# Whole-cell proteome of Saccharomyces cerevisiae lacking the NAD-cap decapping enzyme Npy1

Npy1 is a Nudix-family NADH pyrophosphatase that can also remove NAD caps from the 5' ends of RNA. A BY4742 yeast strain carrying a deletion of NPY1 was compared with wild-type cells. Both were grown in YPD medium to mid-log phase, and soluble whole-cell lysates were compared. Loss of Npy1 causes no obvious growth defect.

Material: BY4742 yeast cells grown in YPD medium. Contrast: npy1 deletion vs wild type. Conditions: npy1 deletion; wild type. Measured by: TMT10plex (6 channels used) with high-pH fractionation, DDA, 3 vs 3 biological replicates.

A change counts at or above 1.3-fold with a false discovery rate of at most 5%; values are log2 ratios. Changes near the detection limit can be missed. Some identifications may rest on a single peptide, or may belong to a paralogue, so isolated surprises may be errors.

Of 2841 proteins compared, none was higher and 3 lower in “npy1 deletion” than in “wild type”.

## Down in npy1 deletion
- NPY1 – NAD-capped RNA hydrolase NPY1; -2.0
- RPS14B – Small ribosomal subunit protein uS11B; -0.7
- YPT52 – GTP-binding protein YPT52; -0.6

Apart from Npy1 itself, very few proteins differ between the deletion strain and wild type. The deleted protein still shows a residual signal, most likely reflecting the ratio compression typical of isobaric labelling. The deletion mutant is a single constructed strain, so the small remaining changes could be strain-specific.